OLFM1 (Noelin isoform 4), Sus scrofa

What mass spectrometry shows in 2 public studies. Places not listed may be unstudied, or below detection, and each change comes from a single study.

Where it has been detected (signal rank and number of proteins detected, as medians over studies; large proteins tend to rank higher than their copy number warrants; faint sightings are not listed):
- blood plasma	#350 of 1000 (1 study)
- cerebrospinal fluid	#360 of 740 (1 study)
- caudate nucleus	#1700 of 5100 (1 study)
- cerebral cortex	#2100 of 4600 (1 study)